## CNOT2 CCR4-NOT transcription complex subunit 2 in Sus scrofa

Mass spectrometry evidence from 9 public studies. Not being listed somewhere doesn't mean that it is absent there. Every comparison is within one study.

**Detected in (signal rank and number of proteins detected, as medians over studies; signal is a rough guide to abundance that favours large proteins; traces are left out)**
- peripheral blood mononuclear cells; rank 1700 of 2800 (1 study)
- pancreatic ductal organoids; rank 3200 of 8300 (1 study)
- liver; rank 3100 of 5600 (1 study)
- pancreas; rank 3300 of 6500 (2 studies, 2800 to 3900)
- lung; rank 3100 of 4600 (1 study)
- longissimus dorsi muscle; rank 3500 of 5100 (1 study)
- anterior pituitary cells; rank 4500 of 6400 (1 study)

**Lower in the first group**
- 240 days vs 60 days of age — backfat of Ningxiang barrow pigs — 1.3-fold (n=3)